# PRKAB2 (protein kinase AMP-activated non-catalytic subunit beta 2) in Sus scrofa

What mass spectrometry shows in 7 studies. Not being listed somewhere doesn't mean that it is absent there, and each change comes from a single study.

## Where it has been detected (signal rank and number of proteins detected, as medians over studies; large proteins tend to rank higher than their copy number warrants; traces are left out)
* skeletal muscle	#980 of 3000 (1 study)
* right atrium	#1600 of 5200 (1 study)
* longissimus dorsi muscle	#1700 of 5100 (1 study)
* right ventricle	#1800 of 5000 (1 study)
* left ventricle	#1800 of 5000 (1 study)
* left atrium	#1900 of 5200 (1 study)
* heart	#1400 of 2400 (1 study)
* endometrium	#2600 of 5100 (1 study)
* heart left ventricle	#2100 of 3500 (1 study)
* pituitary gland	#3900 of 6400 (1 study)

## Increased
* 6 months vs 0 months old, large-body Lijiang pigs — longissimus dorsi muscle of large-body Lijiang pigs — 2-fold (n=3)
* 6 months vs 0 months old, small-body Lijiang pigs — longissimus dorsi muscle of small-body Lijiang pigs — 1.6-fold (n=3)

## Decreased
* Duchenne muscular dystrophy model (DMD exon 52 deletion) vs wild type — skeletal muscle (tibialis cranialis) of 3.5-month-old pigs — 2.2-fold (n=3)